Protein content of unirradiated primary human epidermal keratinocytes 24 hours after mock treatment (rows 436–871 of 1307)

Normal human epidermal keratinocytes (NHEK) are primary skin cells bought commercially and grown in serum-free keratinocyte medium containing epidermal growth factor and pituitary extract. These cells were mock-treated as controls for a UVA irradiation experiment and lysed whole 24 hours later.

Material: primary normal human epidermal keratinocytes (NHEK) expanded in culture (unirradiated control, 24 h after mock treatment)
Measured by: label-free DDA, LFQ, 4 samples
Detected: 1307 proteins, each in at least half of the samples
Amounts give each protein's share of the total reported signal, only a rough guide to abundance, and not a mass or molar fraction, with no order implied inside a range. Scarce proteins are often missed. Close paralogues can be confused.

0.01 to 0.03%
gene	protein
A2ML1	Alpha-2-macroglobulin-like protein 1
AARS1	Alanine--tRNA ligase, cytoplasmic
ACAA1	3-ketoacyl-CoA thiolase, peroxisomal
ACADVL	Very long-chain specific acyl-CoA dehydrogenase, mitochondrial
ACAT1	Acetyl-CoA acetyltransferase, mitochondrial
ACO2	Aconitate hydratase, mitochondrial
ACOT9	Acyl-coenzyme A thioesterase 9, mitochondrial
ACSL3	Fatty acid CoA ligase Acsl3
ADH5	Alcohol dehydrogenase class-3
ADK	Adenosine kinase
AHSA1	Activator of 90 kDa heat shock protein ATPase homolog 1
AIMP1	Aminoacyl tRNA synthase complex-interacting multifunctional protein 1
AK1	Adenylate kinase isoenzyme 1
AKR1B1	Aldo-keto reductase family 1 member B1
ALDH4A1	Delta-1-pyrroline-5-carboxylate dehydrogenase, mitochondrial
ALDH7A1	Alpha-aminoadipic semialdehyde dehydrogenase
ANXA11	Annexin A11
ANXA7	Annexin A7
AP2A1	AP-2 complex subunit alpha-1
APRT	Adenine phosphoribosyltransferase
ARCN1	Coatomer subunit delta
ARF4	ADP-ribosylation factor 4
ARHGAP1	Rho GTPase-activating protein 1
ARHGDIB	Rho GDP-dissociation inhibitor 2
ARL6IP5	PRA1 family protein 3
ARL8B/ARL8A	ADP-ribosylation factor-like protein 8B
ARPC4	Actin-related protein 2/3 complex subunit 4
ARPC5	Actin-related protein 2/3 complex subunit 5
ATOX1	Copper transport protein ATOX1
ATP2A2	Sarcoplasmic/endoplasmic reticulum calcium ATPase 2
ATP5F1D	ATP synthase F(1) complex subunit delta, mitochondrial
ATP5PD	ATP synthase peripheral stalk subunit d, mitochondrial
ATP6V1A	V-type proton ATPase catalytic subunit A
ATP6V1B2	V-type proton ATPase subunit B, brain isoform
ATP6V1G1	V-type proton ATPase subunit G 1
BASP1	Brain acid soluble protein 1
BLVRA	Biliverdin reductase A
BLVRB	Flavin reductase (NADPH)
BSG	Basigin
BZW1	eIF5-mimic protein 2
CACYBP	Calcyclin-binding protein
CAD	Multifunctional protein CAD
CALD1	Caldesmon
CALML5	Calmodulin-like protein 5
CAPRIN1	Caprin-1
CAT	Catalase
CAVIN3	Caveolae-associated protein 3
CBR1	Carbonyl reductase [NADPH] 1
CBX3	Chromobox protein homolog 3
CD59	CD59 glycoprotein
CD81	CD81 antigen
CDA	Cytidine deaminase
CDC37	Hsp90 co-chaperone Cdc37
CDKN2A	Cyclin-dependent kinase inhibitor 2A
CDV3	Protein CDV3 homolog
CHORDC1	Cysteine and histidine-rich domain-containing protein 1
CMPK1	UMP-CMP kinase
CNDP2	Cytosolic non-specific dipeptidase
COL17A1	Collagen alpha-1(XVII) chain
COMT	Catechol O-methyltransferase
COPA	Coatomer subunit alpha
COPB1	Coatomer subunit beta
COPB2	Coatomer subunit beta'
COPG1	Coatomer subunit gamma-1
CORO1B	Coronin-1B
COX5A	Cytochrome c oxidase subunit 5A, mitochondrial
CPNE1	Copine-1
CPNE3	Copine-3
CSDE1	Cold shock domain-containing protein E1
CSNK2A1/CSNK2A3	Casein kinase II subunit alpha
CSNK2B	Casein kinase II subunit beta
CSRP1	Cysteine and glycine-rich protein 1
CSTB	Cystatin-B
CTNNA1	Catenin alpha-1
CTNNA2	Catenin alpha-2
CTNNB1	Catenin beta-1
CTNND1	Catenin delta-1
CTPS1	CTP synthase 1
CYB5B	Cytochrome b5 type B
CYCS	Cytochrome c
DAZAP1	DAZ-associated protein 1
DBNL	Drebrin-like protein
DCTN1	Dynactin subunit 1
DCTN2	Dynactin subunit 2
DDOST	Dolichyl-diphosphooligosaccharide--protein glycosyltransferase 48 kDa subunit
DDX1	ATP-dependent RNA helicase DDX1
DDX3X	ATP-dependent RNA helicase DDX3X
DDX6	Probable ATP-dependent RNA helicase DDX6
DECR1	2,4-dienoyl-CoA reductase [(3E)-enoyl-CoA-producing], mitochondrial
DGKA	Diacylglycerol kinase alpha
DLST	Dihydrolipoyllysine-residue succinyltransferase component of 2-oxoglutarate dehydrogenase complex, mitochondrial
DNAJA1	DnaJ homolog subfamily A member 1
DNAJA2	DnaJ homolog subfamily A member 2
DNAJB1	DnaJ homolog subfamily B member 1
DNAJB11	DnaJ homolog subfamily B member 11
DNM1L	Dynamin-1-like protein
DNM2	Dynamin-2
DNPH1	5-hydroxymethyl-dUMP N-hydrolase
DPP3	Dipeptidyl peptidase 3
DYNC1I2	Cytoplasmic dynein 1 intermediate chain 2
DYNC1LI2	Cytoplasmic dynein 1 light intermediate chain 2
DYNLL1	Dynein light chain 1, cytoplasmic
ECHS1	Enoyl-CoA hydratase, mitochondrial
EEF1E1	Eukaryotic translation elongation factor 1 epsilon-1
EIF1AX	Eukaryotic translation initiation factor 1A, X-chromosomal
EIF2S1	Eukaryotic translation initiation factor 2 subunit 1
EIF2S3/EIF2S3B	Eukaryotic translation initiation factor 2 subunit 3
EIF3A	Eukaryotic translation initiation factor 3 subunit A
EIF3B	Eukaryotic translation initiation factor 3 subunit B
EIF3D	Eukaryotic translation initiation factor 3 subunit D
EIF3E	Eukaryotic translation initiation factor 3 subunit E
EIF3H	Eukaryotic translation initiation factor 3 subunit H
EIF3I	Eukaryotic translation initiation factor 3 subunit I
EIF3L	Eukaryotic translation initiation factor 3 subunit L
EIF4G1	Eukaryotic translation initiation factor 4 gamma 1
EIF5B	Eukaryotic translation initiation factor 5B
EML2	Echinoderm microtubule-associated protein-like 2
EPPK1	Epiplakin
ERH	Enhancer of rudimentary homolog
ERO1A	ERO1-like protein alpha
ESD	S-formylglutathione hydrolase
ETFB	Electron transfer flavoprotein subunit beta
FABP5	Fatty acid-binding protein 5
FAF2	FAS-associated factor 2
FAHD1	Oxaloacetate tautomerase FAHD1, mitochondrial
FAM114A1	Protein NOXP20
FARSA	Phenylalanine--tRNA ligase alpha subunit
FAU	Ubiquitin-like FUBI-ribosomal protein eS30 fusion protein
FBL	rRNA 2'-O-methyltransferase fibrillarin
FBLIM1	Filamin-binding LIM protein 1
FBXO2	F-box only protein 2
FGFBP1	Fibroblast growth factor-binding protein 1
FHL2	Four and a half LIM domains protein 2
FIS1	Mitochondrial fission 1 protein
FKBP3	Peptidyl-prolyl cis-trans isomerase FKBP3
FKBP4	Peptidyl-prolyl cis-trans isomerase FKBP4
FLII	Protein flightless-1 homolog
FTH1	Ferritin heavy chain
FTL	Ferritin light chain
FUBP1	Far upstream element-binding protein 1
FUS	RNA-binding protein FUS
G3BP1	Ras GTPase-activating protein-binding protein 1
G6PD	Glucose-6-phosphate 1-dehydrogenase
GALE	UDP-glucose 4-epimerase
GARS1	Glycine--tRNA ligase
GART	Trifunctional purine biosynthetic protein adenosine-3
GDI1	Rab GDP dissociation inhibitor alpha
GET3	ATPase GET3
GNB1	Guanine nucleotide-binding protein G(I)/G(S)/G(T) subunit beta-1
GNPDA1	Glucosamine-6-phosphate deaminase 1
GNS	N-acetylglucosamine-6-sulfatase
GPD2	Glycerol-3-phosphate dehydrogenase, mitochondrial
GPX1	Glutathione peroxidase 1
GRHPR	Glyoxylate reductase/hydroxypyruvate reductase
GRN	Progranulin
GSPT1	Eukaryotic peptide chain release factor GTP-binding subunit ERF3A
GSS	Glutathione synthetase
GSTK1	Glutathione S-transferase kappa 1
GUK1	Guanylate kinase
HADH	Hydroxyacyl-coenzyme A dehydrogenase, mitochondrial
HARS1	Histidine--tRNA ligase, cytoplasmic
HDLBP	Vigilin
HK1	Hexokinase-1
HLA-A	HLA class I histocompatibility antigen, A alpha chain
HMGB3	High mobility group protein B3
HMGCS1	Hydroxymethylglutaryl-CoA synthase, cytoplasmic
HMOX2	Heme oxygenase 2
HNRNPA0	Heterogeneous nuclear ribonucleoprotein A0
HNRNPAB	Heterogeneous nuclear ribonucleoprotein A/B
HNRNPDL	Heterogeneous nuclear ribonucleoprotein D-like
HNRNPR	Heterogeneous nuclear ribonucleoprotein R
HNRNPUL2	Heterogeneous nuclear ribonucleoprotein U-like protein 2
HSD17B10	3-hydroxyacyl-CoA dehydrogenase type-2
HSD17B4	Peroxisomal multifunctional enzyme type 2
HSPA4	Heat shock 70 kDa protein 4
IDH2	Isocitrate dehydrogenase [NADP], mitochondrial
IDH3A	Isocitrate dehydrogenase [NAD] subunit alpha, mitochondrial
IDI1	Isopentenyl-diphosphate Delta-isomerase 1
IFI16	Gamma-interferon-inducible protein 16
IL18	Interleukin-18
ILF3	Interleukin enhancer-binding factor 3
IMMT	MICOS complex subunit MIC60
ISG15	Ubiquitin-like protein ISG15
ITGA3	Integrin alpha-3
ITPA	Inosine triphosphate pyrophosphatase
JPT2	Jupiter microtubule associated homolog 2
KHSRP	Far upstream element-binding protein 2
KIF5B	Kinesin-1 heavy chain
KPNA4	Importin subunit alpha-3
LAD1	Ladinin-1
LAMP2	Lysosome-associated membrane glycoprotein 2
LAP3	Cytosol aminopeptidase
LASP1	LIM and SH3 domain protein 1
LCP1	Plastin-2
LETM1	Mitochondrial proton/calcium exchanger protein
LGALS3	Galectin-3
LGALS3BP	Galectin-3-binding protein
LMAN1	Protein ERGIC-53
LPP	Lipoma-preferred partner
LPXN	Leupaxin
LRRC59	Leucine-rich repeat-containing protein 59
LTA4H	Leukotriene A-4 hydrolase
MANF	Mesencephalic astrocyte-derived neurotrophic factor
MAP2K1	Dual specificity mitogen-activated protein kinase kinase 1
MAP7D1	MAP7 domain-containing protein 1
MAPRE1	Microtubule-associated protein RP/EB family member 1
MCTS1	Malignant T-cell-amplified sequence 1
MDH1	Malate dehydrogenase, cytoplasmic
ME1	NADP-dependent malic enzyme
MEAK7	MTOR-associated protein MEAK7
METAP1	Methionine aminopeptidase 1
MRPL12	Large ribosomal subunit protein bL12m
MVD	Diphosphomevalonate decarboxylase
MYDGF	Myeloid-derived growth factor
MYO1C	Unconventional myosin-Ic
MYOF	Myoferlin
NANS	N-acetylneuraminate-9-phosphate synthase
NAP1L4	Nucleosome assembly protein 1-like 4
NARS1	Asparagine--tRNA ligase, cytoplasmic
NDUFA5	NADH dehydrogenase [ubiquinone] 1 alpha subcomplex subunit 5
NDUFA8	NADH dehydrogenase [ubiquinone] 1 alpha subcomplex subunit 8
NDUFS8	NADH dehydrogenase [ubiquinone] iron-sulfur protein 8, mitochondrial
NIPSNAP1	Protein NipSnap homolog 1
NIT2	Omega-amidase NIT2
NMT1	Glycylpeptide N-tetradecanoyltransferase 1
NONO	Non-POU domain-containing octamer-binding protein
NPEPPS	Puromycin-sensitive aminopeptidase
NSDHL	Sterol-4-alpha-carboxylate 3-dehydrogenase, decarboxylating
NUDT5	ADP-sugar pyrophosphatase
NUP93	Nuclear pore complex protein Nup93
OPTN	Optineurin
OSTF1	Osteoclast-stimulating factor 1
P4HA1	Prolyl 4-hydroxylase subunit alpha-1
P4HA2	Prolyl 4-hydroxylase subunit alpha-2
PAFAH1B1	Platelet-activating factor acetylhydrolase IB subunit beta
PAICS	Bifunctional phosphoribosylaminoimidazole carboxylase/phosphoribosylaminoimidazole succinocarboxamide synthetase
PALLD	Palladin
PC	Pyruvate carboxylase, mitochondrial
PCNA	Proliferating cell nuclear antigen
PDCD5	Programmed cell death protein 5
PDCD6	Programmed cell death protein 6
PDCD6IP	Programmed cell death 6-interacting protein
PDLIM5	PDZ and LIM domain protein 5
PDLIM7	PDZ and LIM domain protein 7
PDXK	Pyridoxal kinase
PFDN5	Prefoldin subunit 5
PFKL	ATP-dependent 6-phosphofructokinase, liver type
PFKP	ATP-dependent 6-phosphofructokinase, platelet type
PGD	6-phosphogluconate dehydrogenase, decarboxylating
PGLS	6-phosphogluconolactonase
PGM1	Phosphoglucomutase-1
PHB2	Prohibitin-2
PHGDH	D-3-phosphoglycerate dehydrogenase
PHPT1	14 kDa phosphohistidine phosphatase
PIN1	Peptidyl-prolyl cis-trans isomerase NIMA-interacting 1
PIP4K2C	Phosphatidylinositol 5-phosphate 4-kinase type-2 gamma
PLEK2	Pleckstrin-2
PML	Protein PML
PPA2	Inorganic pyrophosphatase 2, mitochondrial
PPIF	Peptidyl-prolyl cis-trans isomerase F, mitochondrial
PPP1CA	Serine/threonine-protein phosphatase PP1-alpha catalytic subunit
PPP1R13L	RelA-associated inhibitor
PPP2CA	Serine/threonine-protein phosphatase 2A catalytic subunit alpha isoform
PPP2R2A	Serine/threonine-protein phosphatase 2A 55 kDa regulatory subunit B alpha isoform
PREP	Prolyl endopeptidase
PRPS2/PRPS1	Ribose-phosphate pyrophosphokinase 2
PSMA3	Proteasome subunit alpha type-3
PSMA4	Proteasome subunit alpha type-4
PSMA6	Proteasome subunit alpha type-6
PSMB1	Proteasome subunit beta type-1
PSMB2	Proteasome subunit beta type-2
PSMB3	Proteasome subunit beta type-3
PSMB5	Proteasome subunit beta type-5
PSMC1	26S proteasome regulatory subunit 4
PSMC2	26S proteasome regulatory subunit 7
PSMC3	26S proteasome regulatory subunit 6A
PSMC4	26S proteasome regulatory subunit 6B
PSMC6	26S proteasome regulatory subunit 10B
PSMD1	26S proteasome non-ATPase regulatory subunit 1
PSMD11	26S proteasome non-ATPase regulatory subunit 11
PSMD14	26S proteasome non-ATPase regulatory subunit 14
PSMD2	26S proteasome non-ATPase regulatory subunit 2
PSMD3	26S proteasome non-ATPase regulatory subunit 3
PSMD4	26S proteasome non-ATPase regulatory subunit 4
PSMD6	26S proteasome non-ATPase regulatory subunit 6
PSMD7	26S proteasome non-ATPase regulatory subunit 7
PSMD8	26S proteasome non-ATPase regulatory subunit 8
PUF60	Poly(U)-binding-splicing factor PUF60
PYCARD	Apoptosis-associated speck-like protein containing a CARD
RAB11B/RAB11A	Ras-related protein Rab-11B
RAB14	Ras-related protein Rab-14
RAB5C	Ras-related protein Rab-5C
RAB6A/RAB6B	Ras-related protein Rab-6A
RAC1	Ras-related C3 botulinum toxin substrate 1
RAC2	Ras-related C3 botulinum toxin substrate 2
RALA	Ras-related protein Ral-A
RANBP1	Ran-specific GTPase-activating protein
RAP1B/RAP1BL/RAP1A	Ras-related protein Rap-1b
RAP1GDS1	Rap1 GTPase-GDP dissociation stimulator 1
RBBP4	Histone-binding protein RBBP4
RBBP7	Histone-binding protein RBBP7
RBM3	RNA-binding protein 3
RBMX	RNA-binding motif protein, X chromosome
RCN1	Reticulocalbin-1
RDX	Radixin
REXO2	Oligoribonuclease, mitochondrial
RNPEP	Aminopeptidase B
RPL10A	Large ribosomal subunit protein uL1
RPL13A	Large ribosomal subunit protein uL13
RPL23	Large ribosomal subunit protein uL14
RPL31	Large ribosomal subunit protein eL31
RPL32	Large ribosomal subunit protein eL32
RPL36	Large ribosomal subunit protein eL36
RPL5	Large ribosomal subunit protein uL18
RPS13	Small ribosomal subunit protein uS15
RPS14	Small ribosomal subunit protein uS11
RPS15A	Small ribosomal subunit protein uS8
RPS16	Small ribosomal subunit protein uS9
RPS18	Small ribosomal subunit protein uS13
RPS2	Small ribosomal subunit protein uS5
RPS20	Small ribosomal subunit protein uS10
RPS23	Small ribosomal subunit protein uS12
RPS25	Small ribosomal subunit protein eS25
RPS3	Small ribosomal subunit protein uS3
RRBP1	Ribosome-binding protein 1
RSU1	Ras suppressor protein 1
RTCB	RNA-splicing ligase RtcB homolog
RTKN	Rhotekin
RTRAF	RNA transcription, translation and transport factor protein
RUVBL1	RuvB-like 1
S100A13	Protein S100-A13
S100A8	Protein S100-A8
SAR1A	Small COPII coat GTPase SAR1A
SARG	Specifically androgen-regulated gene protein
SARS1	Serine--tRNA ligase, cytoplasmic
SBDS	Ribosome maturation protein SBDS
SCFD1	Sec1 family domain-containing protein 1
SDCBP	Syntenin-1
SDHA	Succinate dehydrogenase [ubiquinone] flavoprotein subunit, mitochondrial
SEC13	Protein SEC13 homolog
SEC14L2	SEC14-like protein 2
SERPINB6	Serpin B6
SERPINE1	Plasminogen activator inhibitor 1
SERPINE2	Glia-derived nexin
SF3B2	Splicing factor 3B subunit 2
SGTA	Small glutamine-rich tetratricopeptide repeat-containing protein alpha
SHMT2	Serine hydroxymethyltransferase, mitochondrial
SKIC8	Superkiller complex protein 8
SLC25A5	ADP/ATP translocase 2
SLC2A1	Solute carrier family 2, facilitated glucose transporter member 1
SNRPB/SNRPN	Small nuclear ribonucleoprotein-associated proteins B and B'
SNRPD3	Small nuclear ribonucleoprotein Sm D3
SNRPE	Small nuclear ribonucleoprotein E
SNRPG/SNRPGP15	Small nuclear ribonucleoprotein G
SNX3	Sorting nexin-3
SPTBN1	Spectrin beta chain, non-erythrocytic 1
SRM	Spermidine synthase
SRP14	Signal recognition particle 14 kDa protein
SRP68	Signal recognition particle subunit SRP68
SRSF7	Serine/arginine-rich splicing factor 7
SSR4	Translocon-associated protein subunit delta
ST13/ST13P5	Hsc70-interacting protein
STAT1	Signal transducer and activator of transcription 1-alpha/beta
STOML2	Stomatin-like protein 2, mitochondrial
STRAP	Serine-threonine kinase receptor-associated protein
TACSTD2	Tumor-associated calcium signal transducer 2
TAF15	TATA-binding protein-associated factor 2N
TALDO1	Transaldolase
TARDBP	TAR DNA-binding protein 43
TARS1	Threonine--tRNA ligase 1, cytoplasmic
TAX1BP3	Tax1-binding protein 3
TBCA	Tubulin-specific chaperone A
TES	Testin
TFG	Protein TFG
TGFBI	Transforming growth factor-beta-induced protein ig-h3
TIGAR	Fructose-2,6-bisphosphatase TIGAR
TMED10	Transmembrane emp24 domain-containing protein 10
TMED9	Transmembrane emp24 domain-containing protein 9
TMOD3	Tropomodulin-3
TNKS1BP1	182 kDa tankyrase-1-binding protein
TOLLIP	Toll-interacting protein
TOM1L2	TOM1-like protein 2
TPM1	Tropomyosin alpha-1 chain
TPM2	Tropomyosin beta chain
TPP1	Tripeptidyl-peptidase 1
TRIM25	E3 ubiquitin/ISG15 ligase TRIM25
TRIM29	Tripartite motif-containing protein 29
TSN	Translin
TUBB2A	Tubulin beta-2A chain
TWF1	Twinfilin-1
TWF2	Twinfilin-2
TXNDC12	Thioredoxin domain-containing protein 12
TXNDC5	Thioredoxin domain-containing protein 5
TXNL1	Thioredoxin-like protein 1
TXNRD1	Thioredoxin reductase 1, cytoplasmic
TYMP	Thymidine phosphorylase
U2AF1	Splicing factor U2AF 35 kDa subunit
UBA6	Ubiquitin-like modifier-activating enzyme 6
UBAP2L	Ubiquitin-associated protein 2-like
UBE2D3/UBE2D2/UBE2D4/…	Ubiquitin-conjugating enzyme E2 D3
UBE2N	Ubiquitin-conjugating enzyme E2 N
UBQLN1	Ubiquilin-1
UFM1	Ubiquitin-fold modifier 1
UGGT1	UDP-glucose:glycoprotein glucosyltransferase 1
UQCRC1	Cytochrome b-c1 complex subunit 1, mitochondrial
UQCRC2	Cytochrome b-c1 complex subunit 2, mitochondrial
UQCRFS1/UQCRFS1P1	Cytochrome b-c1 complex subunit Rieske, mitochondrial
UROD	Uroporphyrinogen decarboxylase
USP14	Ubiquitin carboxyl-terminal hydrolase 14
USP5	Ubiquitin carboxyl-terminal hydrolase 5
VAMP3/VAMP2	Vesicle-associated membrane protein 3
VAPA	Vesicle-associated membrane protein-associated protein A
VARS1	Valine--tRNA ligase
VASP	Vasodilator-stimulated phosphoprotein
VPS26A	Vacuolar protein sorting-associated protein 26A
VPS29	Vacuolar protein sorting-associated protein 29
VPS35	Vacuolar protein sorting-associated protein 35
VPS4B	Vacuolar protein sorting-associated protein 4B
WARS1	Tryptophan--tRNA ligase, cytoplasmic
XRCC6	X-ray repair cross-complementing protein 6
YAP1	Transcriptional coactivator YAP1
YARS1	Tyrosine--tRNA ligase, cytoplasmic
YBX3	Y-box-binding protein 3
YWHAH	14-3-3 protein eta

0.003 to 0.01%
gene	protein
AP2M1	AP-2 complex subunit mu
BAG3	BAG family molecular chaperone regulator 3
DDX19A/DDX19B	ATP-dependent RNA helicase DDX19A
DHX9	ATP-dependent RNA helicase A
EHD2	EH domain-containing protein 2
PDHA1	Pyruvate dehydrogenase E1 component subunit alpha, somatic form, mitochondrial
PDHB	Pyruvate dehydrogenase E1 component subunit beta, mitochondrial
PKP3	Plakophilin-3
RCN2	Reticulocalbin-2
RPS27L	Ribosomal protein eS27-like
SF1	Splicing factor 1
VBP1	Prefoldin subunit 3